NCU08380 (Plasma membrane phosphatase required for sodium stress response) in Neurospora crassa

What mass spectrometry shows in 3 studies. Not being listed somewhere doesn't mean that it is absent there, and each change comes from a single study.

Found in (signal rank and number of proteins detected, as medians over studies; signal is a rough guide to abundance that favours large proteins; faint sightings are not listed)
* mycelium [rank 1600 of 3600 (1 study)]
* cultured cells [rank 1600 of 3200 (2 studies, 1300 to 1900)]
* conidia [rank 2200 of 3600 (1 study)]